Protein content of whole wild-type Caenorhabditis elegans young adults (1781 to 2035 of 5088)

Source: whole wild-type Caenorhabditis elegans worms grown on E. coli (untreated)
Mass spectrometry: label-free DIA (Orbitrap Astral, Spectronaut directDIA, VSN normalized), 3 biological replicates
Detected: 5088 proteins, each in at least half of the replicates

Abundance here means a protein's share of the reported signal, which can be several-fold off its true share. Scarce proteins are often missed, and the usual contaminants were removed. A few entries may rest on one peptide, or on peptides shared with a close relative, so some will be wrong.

1781. sftb-1 Splicing factor 3B subunit 1 domain-containing protein	53 ppm
1782. fust-1 RNA-binding protein FUS	53 ppm
1783. CELE_Y73C8B.3 AB hydrolase-1 domain-containing protein	53 ppm
1784. eri-6 Enhanced RNAI (RNA interference)	53 ppm
1785. CELE_F17E9.4 TransThyretin-Related family domain	53 ppm
1786. comt-3 Catechol O-methyltransferase domain-containing protein 1	52 ppm
1787. ssna-1 Sjogren's Syndrome Nuclear Autoantigen	52 ppm
1788. lpin-1 LNS2/PITP domain-containing protein	52 ppm
1789. K02D10.1 Putative NipSnap protein K02D10.1	52 ppm
1790. nsph-3.1 Nematode Specific Peptide family	52 ppm
1791. CELE_F01G4.4 CNH domain-containing protein	52 ppm
1792. rfc-2 Replication factor C subunit 2	52 ppm
1793. vha-6 V-type proton ATPase 116 kDa subunit a 3	52 ppm
1794. mrpl-50 Large ribosomal subunit protein mL50	52 ppm
1795. ZK1236.5 Uncharacterized protein ZK1236.5	52 ppm
1796. C29G2.6 Uncharacterized protein C29G2.6	52 ppm
1797. timm-23 Mitochondrial import inner membrane translocase subunit TIM23	52 ppm
1798. tyr-4 ShKT domain-containing protein	52 ppm
1799. ttc-36 Tetratricopeptide repeat protein 36	52 ppm
1800. CELE_Y17G7B.17 Myeloid leukemia factor	52 ppm
1801. ttll-12 Tubulin--tyrosine ligase-like protein 12	52 ppm
1802. CELE_Y71H2B.2 Phosphorylated adapter RNA export protein	52 ppm
1803. msi-1 RNA-binding protein Musashi homolog 1	52 ppm
1804. CELE_Y55F3BR.6 SHSP domain-containing protein	52 ppm
1805. CELE_T21H3.1 Fungal lipase-like domain-containing protein	52 ppm
1806. hsp-16.1 Heat shock protein Hsp-16.1/Hsp-16.11	52 ppm
1807. alh-5 Aldehyde dehydrogenase	52 ppm
1808. Y48A6B.9 Enoyl-[acyl-carrier-protein] reductase, mitochondrial	52 ppm
1809. C10C5.3 N-acyl-aliphatic-L-amino acid amidohydrolase	52 ppm
1810. ran-5 RanBD1 domain-containing protein	52 ppm
1811. ddb-1 DNA damage-binding protein 1	52 ppm
1812. spp-10 Saposin B-type domain-containing protein	52 ppm
1813. thoc-5 THO complex subunit 5	52 ppm
1814. rsks-1 Ribosomal protein S6 kinase beta	52 ppm
1815. prg-1 Piwi-like protein 1	52 ppm
1816. dpy-11 Thioredoxin domain-containing protein	51 ppm
1817. swsn-9 Bromo domain-containing protein	51 ppm
1818. teg-4 Splicing factor 3B subunit 3	51 ppm
1819. CELE_ZK546.2 Leucine-rich repeat-containing protein 57	51 ppm
1820. mrpl-46 Large ribosomal subunit protein mL46	51 ppm
1821. CELE_F49D11.10 WD_REPEATS_REGION domain-containing protein	51 ppm
1822. CELE_T12D8.5 Secreted protein	51 ppm
1823. srdh-1 L-serine deaminase	51 ppm
1824. CELE_K04C2.2 DNA polymerase V	51 ppm
1825. isw-1 Chromatin-remodeling complex ATPase chain isw-1	51 ppm
1826. mrpl-51 Large ribosomal subunit protein mL51	51 ppm
1827. syp-1 Synaptonemal complex protein SYP-1	51 ppm
1828. daz-1 DAZ protein 1	51 ppm
1829. amph-1 Amphiphysin	51 ppm
1830. nex-2 Annexin	51 ppm
1831. ifc-1 Intermediate filament protein ifc-1	51 ppm
1832. ascc-1 K Homology domain-containing protein	51 ppm
1833. pges-2 Prostaglandin E synthase 2	51 ppm
1834. clp-7 Calpain catalytic domain-containing protein	51 ppm
1835. abi-1 SH3 domain-containing protein	51 ppm
1836. tin-10 Mitochondrial import inner membrane translocase subunit Tim10	51 ppm
1837. trm-2a tRNA (uracil(54)-C(5))-methyltransferase	51 ppm
1838. CELE_F13G3.10 Nascent polypeptide-associated complex subunit alpha-like UBA domain-containing protein	51 ppm
1839. lys-2 Lysozyme-like protein 2	51 ppm
1840. CELE_Y55F3AR.2 Thioredoxin domain-containing protein	51 ppm
1841. dnj-21 Mitochondrial import inner membrane translocase subunit TIM14	51 ppm
1842. ech-2 Enoyl-CoA hydratase domain-containing protein 3, mitochondrial	51 ppm
1843. cth-1 cystathionine gamma-lyase	50 ppm
1844. CELE_F28H7.3 Fungal lipase-like domain-containing protein	50 ppm
1845. elo-1 Long chain fatty acid elongase 1	50 ppm
1846. adbp-1 Adr-2-binding protein 1	50 ppm
1847. fars-2 phenylalanine--tRNA ligase	50 ppm
1848. unc-52 Basement membrane proteoglycan	50 ppm
1849. ufd-1 Ubiquitin fusion degradation protein 1 homolog	50 ppm
1850. CELE_M02H5.8 30S ribosomal protein S15	50 ppm
1851. grd-3 Ground-like domain-containing protein	50 ppm
1852. trap-3 Translocon-associated protein subunit gamma	50 ppm
1853. dhs-21 L-xylulose reductase	50 ppm
1854. CELE_K07F5.14 NUC153 domain-containing protein	50 ppm
1855. uri-1 Unconventional prefoldin RPB5 interactor	50 ppm
1856. CELE_ZK909.3 Guanosine-3',5'-bis(diphosphate) 3'-pyrophosphohydrolase MESH1	50 ppm
1857. srlf-31 SXP/RAL-2 family protein Ani s 5-like cation-binding domain-containing protein	50 ppm
1858. daf-31 N-alpha-acetyltransferase daf-31	50 ppm
1859. let-716 S1 motif domain-containing protein	50 ppm
1860. rfc-4 Replication factor C subunit 4	50 ppm
1861. kgb-1 GLH-binding kinase 1	50 ppm
1862. mac-1 Protein mac-1	50 ppm
1863. CELE_T12D8.10 BolA family protein	50 ppm
1864. 3E324 WD repeat-containing protein 55	50 ppm
1865. CELE_Y47D3B.4 Glycosyltransferase family 92 protein	50 ppm
1866. CELE_R09E12.9 DUF4440 domain-containing protein	50 ppm
1867. unc-43 Calcium/calmodulin-dependent protein kinase type II	50 ppm
1868. mex-5 Zinc finger protein mex-5	49 ppm
1869. puf-3 PUM-HD domain-containing protein	49 ppm
1870. fcp-1 RNA polymerase II subunit A C-terminal domain phosphatase	49 ppm
1871. CELE_H14E04.2 Nucleoside phosphorylase domain-containing protein	49 ppm
1872. mtr-4 mRNA transport homolog 4	49 ppm
1873. CELE_R186.3 Signal recognition particle receptor subunit beta	49 ppm
1874. spp-14 Saposin B-type domain-containing protein	49 ppm
1875. C08B11.9 Uncharacterized protein C08B11.9	49 ppm
1876. sco-1 Thioredoxin domain-containing protein	49 ppm
1877. dhfr-1 Putative dihydrofolate reductase	49 ppm
1878. CELE_F55F8.2 ATP-dependent RNA helicase	49 ppm
1879. CELE_F08F3.4 NAD-dependent epimerase/dehydratase domain-containing protein	49 ppm
1880. C35A5.8 Exportin-7	49 ppm
1881. xpo-1 Importin N-terminal domain-containing protein	49 ppm
1882. ges-1 Gut esterase 1	49 ppm
1883. dcap-1 mRNA-decapping enzyme 1	49 ppm
1884. dyci-1 WD_REPEATS_REGION domain-containing protein	49 ppm
1885. emb-4 Intron-binding protein aquarius	49 ppm
1886. CELE_Y62H9A.3 Candidate secreted effector protein	49 ppm
1887. wrt-10 WaRThog (Hedgehog-like family)	49 ppm
1888. CELE_Y51F10.7 MD-2-related lipid-recognition domain-containing protein	49 ppm
1889. taf-4 Transcription initiation factor TFIID subunit 4	49 ppm
1890. cdd-2 Cytidine deaminase	49 ppm
1891. mrpl-18 Large ribosomal subunit protein uL18m	49 ppm
1892. cle-1 Fibronectin type-III domain-containing protein	49 ppm
1893. npp-6 Nuclear Pore complex Protein	49 ppm
1894. clec-88 C-type lectin domain-containing protein 88	49 ppm
1895. zyg-12 Zygote defective protein 12	49 ppm
1896. mdt-15 Mediator of RNA polymerase II transcription subunit 15	48 ppm
1897. CELE_Y11D7A.10 NADH dehydrogenase [ubiquinone] 1 alpha subcomplex subunit 4	48 ppm
1898. cnx-1 Calnexin	48 ppm
1899. CELE_F58B3.4 NUC153 domain-containing protein	48 ppm
1900. ccdc-47 PAT complex subunit CCDC47	48 ppm
1901. CELE_F20D1.3 Protein Skeletor	48 ppm
1902. mbf-1 HTH cro/C1-type domain-containing protein	48 ppm
1903. marg-1 Pharyngeal MARGginal cell marker	48 ppm
1904. CELE_R186.8 39S ribosomal protein L33, mitochondrial	48 ppm
1905. CELE_Y39A3CL.3 C4-dicarboxylate ABC transporter	48 ppm
1906. phy-2 Prolyl 4-hydroxylase subunit alpha-2	48 ppm
1907. lron-7 LRRCT domain-containing protein	48 ppm
1908. prp-4 Pre-mRNA processing factor 4 (PRP4)-like domain-containing protein	48 ppm
1909. arx-5 Probable actin-related protein 2/3 complex subunit 3	48 ppm
1910. CELE_T24B8.3 Prothymosin alpha	48 ppm
1911. hex-1 Beta-hexosaminidase A	48 ppm
1912. vha-1 V-type proton ATPase 16 kDa proteolipid subunit c 1	48 ppm
1913. jhdm-1 JmjC domain-containing histone demethylation protein 1	48 ppm
1914. ugt-23 UDP-glucuronosyltransferase	48 ppm
1915. eat-3 Dynamin-like GTPase OPA1, mitochondrial	48 ppm
1916. him-3 HORMA domain-containing protein	48 ppm
1917. C23H3.2 DUF3810 domain-containing protein	48 ppm
1918. C26B9.5 Serine protease K12H4.7	48 ppm
1919. rpl-29 60S ribosomal protein L29	48 ppm
1920. msa-1 Transmembrane protein	48 ppm
1921. mdt-29 Mediator of RNA polymerase II transcription subunit 29	48 ppm
1922. paic-1 Probable multifunctional protein ADE2	48 ppm
1923. ccr-4 poly(A)-specific ribonuclease	48 ppm
1924. CELE_F19B6.1 Uridine kinase	48 ppm
1925. taap-1 TAil-Anchored Protein	48 ppm
1926. raga-1 GTP-binding protein	47 ppm
1927. wbp-11 WW domain-binding protein wbp-11	47 ppm
1928. ndx-6 Putative nudix hydrolase 6	47 ppm
1929. prx-19 Putative peroxisomal biogenesis factor 19	47 ppm
1930. C49C8.5 Fibrinogen C-terminal domain-containing protein	47 ppm
1931. cdr-6 CaDmium Responsive	47 ppm
1932. gst-42 Probable maleylacetoacetate isomerase	47 ppm
1933. CELE_H27A22.1 glutaminyl-peptide cyclotransferase	47 ppm
1934. kmo-1 Kynurenine 3-monooxygenase	47 ppm
1935. T13F2.2 Putative RNA polymerase II transcriptional coactivator	47 ppm
1936. C01B10.6 EGF-like domain-containing protein	47 ppm
1937. cnc-8 CaeNaCin (Caenorhabditis bacteriocin)	47 ppm
1938. clec-47 C-type lectin domain-containing protein	47 ppm
1939. CELE_R12C12.5 Charged multivesicular body protein 4b	47 ppm
1940. ntl-3 Not3 domain-containing protein	47 ppm
1941. trm-1 tRNA (guanine(26)-N(2))-dimethyltransferase	47 ppm
1942. top-1 DNA topoisomerase 1	47 ppm
1943. dnj-23 J domain-containing protein	47 ppm
1944. tli-1 CUE domain-containing protein	47 ppm
1945. CELE_Y82E9BR.18 Nuclear export mediator factor NEMF	47 ppm
1946. CELE_F53B6.4 Major sperm protein	47 ppm
1947. hpl-2 Chromobox protein homolog hpl-2	47 ppm
1948. C30H6.8 protein-disulfide reductase	47 ppm
1949. hpo-8 Very-long-chain (3R)-3-hydroxyacyl-CoA dehydratase hpo-8	47 ppm
1950. Y17G7B.18 Probable RNA methyltransferase Y17G7B.18	46 ppm
1951. npp-14 Nuclear pore complex protein 14	46 ppm
1952. faxc-2 Failed axon connections homolog	46 ppm
1953. cdc-42 Cell division control protein 42 homolog	46 ppm
1954. cec-1 Chromo domain-containing protein cec-1	46 ppm
1955. CELE_F38B6.4 Trifunctional purine biosynthetic protein adenosine-3	46 ppm
1956. his-74 Histone H3.3-like type 2	46 ppm
1957. mrpl-34 Large ribosomal subunit protein mL43	46 ppm
1958. C37H5.13 Acyl-coenzyme A thioesterase 8	46 ppm
1959. F44B9.2 Uncharacterized protein F44B9.2	46 ppm
1960. nos-3 Nanos-type domain-containing protein	46 ppm
1961. pugs-8 Cystatin domain-containing protein	46 ppm
1962. cul-2 Cullin-2	46 ppm
1963. hacd-1 3-hydroxyacyl-CoA dehydrogenase	46 ppm
1964. dnj-16 J domain-containing protein	46 ppm
1965. mff-2 Mitochondrial fission factor	46 ppm
1966. isy-1 Protein isy-1	46 ppm
1967. CELE_Y45F10B.13 Chitin-binding type-2 domain-containing protein	46 ppm
1968. acdh-13 Acyl-CoA dehydrogenase family member 9, mitochondrial	46 ppm
1969. moc-2 molybdopterin molybdotransferase	46 ppm
1970. sut-6 FHA domain-containing protein	46 ppm
1971. CELE_D1054.3 SGS domain-containing protein	46 ppm
1972. xpo-2 Exportin-2	46 ppm
1973. fld-1 TLC domain-containing protein fld-1	46 ppm
1974. scpl-4 Mitochondrial import inner membrane translocase subunit TIM50	46 ppm
1975. gln-1 glutamine synthetase	46 ppm
1976. dhs-19 DeHydrogenases, Short chain	46 ppm
1977. dcp-66 Transcription factor dcp-66	46 ppm
1978. nft-1 Nitrilase and fragile histidine triad fusion protein NitFhit	46 ppm
1979. F13B12.1 IWS1-like protein	46 ppm
1980. ndab-1 Acyl carrier protein	46 ppm
1981. gcp-2.1 Glutamate carboxypeptidase 2 homolog	46 ppm
1982. cec-5 Chromo domain-containing protein	46 ppm
1983. CELE_H29C22.1 NTF2-like domain-containing protein	46 ppm
1984. ula-1 NEDD8-activating enzyme E1 regulatory subunit	46 ppm
1985. C32E8.9 Ethylmalonyl-CoA decarboxylase	46 ppm
1986. ugt-47 Putative UDP-glucuronosyltransferase ugt-47	46 ppm
1987. C02B10.3 EGF-like domain-containing protein C02B10.3	46 ppm
1988. C24H12.4 RNA helicase	46 ppm
1989. tnt-4 Troponin T, skeletal muscle	46 ppm
1990. CELE_F53B3.6 RNA-binding protein 6	46 ppm
1991. CELE_Y43F8C.7 ER membrane protein complex subunit 10	46 ppm
1992. plag-15 PhosphoLipase A2 Group	46 ppm
1993. CELE_F07A11.5 Ribokinase	46 ppm
1994. golg-4 GRIP domain-containing protein	45 ppm
1995. kin-36 Protein kinase domain-containing protein	45 ppm
1996. dhc-4 Dynein heavy chain linker domain-containing protein	45 ppm
1997. glod-4 Glyoxalase 1	45 ppm
1998. sec-24.2 Yeast SEC homolog	45 ppm
1999. CELE_K02F2.5 Conserved secreted protein	45 ppm
2000. rbd-1 RRM domain-containing protein	45 ppm
2001. gsk-3 Glycogen synthase kinase-3	45 ppm
2002. rpb-7 DNA-directed RNA polymerase II subunit RPB7	45 ppm
2003. tspo-1 TspO/MBR family protein	45 ppm
2004. CELE_F25H9.7 Succinate dehydrogenase assembly factor 3	45 ppm
2005. lep-2 E3 ubiquitin-protein ligase makorin	45 ppm
2006. cks-1 Cyclin-dependent kinases regulatory subunit	45 ppm
2007. ZK686.3 Probable dolichyl-diphosphooligosaccharide--protein glycosyltransferase subunit 3	45 ppm
2008. dpf-7 Dipeptidyl Peptidase Four (IV) family	45 ppm
2009. mvk-1 Mevalonate kinase	45 ppm
2010. ndub-5 NADH dehydrogenase [ubiquinone] 1 beta subcomplex subunit 5, mitochondrial	45 ppm
2011. tin-9.1 Mitochondrial import inner membrane translocase subunit Tim9	45 ppm
2012. grl-15 Ground-like domain-containing protein	45 ppm
2013. luc-7L LUC7-related splicing factor homolog	45 ppm
2014. frg-1 Protein FRG1 homolog	45 ppm
2015. ddx-52 Probable ATP-dependent RNA helicase DDX52	45 ppm
2016. ckb-2 Choline kinase B2	45 ppm
2017. C10C5.4 N-acyl-aliphatic-L-amino acid amidohydrolase	45 ppm
2018. hmg-1.2 High mobility group protein 1.2	45 ppm
2019. CELE_F55B11.2 DUF19 domain-containing protein	45 ppm
2020. nspg-13 DUF19 domain-containing protein	45 ppm
2021. CELE_F17A9.5 NADH:flavin oxidoreductase/NADH oxidase N-terminal domain-containing protein	45 ppm
2022. nud-2 Protein nud-2	45 ppm
2023. CELE_Y69E1A.8 Protein FAR1-RELATED SEQUENCE	45 ppm
2024. gly-5 Polypeptide N-acetylgalactosaminyltransferase 5	45 ppm
2025. saps-1 Serine/threonine-protein phosphatase 6 regulatory subunit	45 ppm
2026. CELE_F30F8.9 Letm1 RBD domain-containing protein	45 ppm
2027. npl-4.2 Nuclear protein localization protein 4 homolog 2	45 ppm
2028. sna-2 Small Nuclear RNA (snRNA) Associated protein	45 ppm
2029. pid-3 Protein pid-3	44 ppm
2030. CELE_F09E5.7 PI31_Prot_N domain-containing protein	44 ppm
2031. nspg-9 DUF19 domain-containing protein	44 ppm
2032. wdr-46 WD repeat-containing protein 46	44 ppm
2033. dnj-20 DnaJ homolog dnj-20	44 ppm
2034. rho-1 Ras-like GTP-binding protein rhoA	44 ppm
2035. sem-5 Sex muscle abnormal protein 5	44 ppm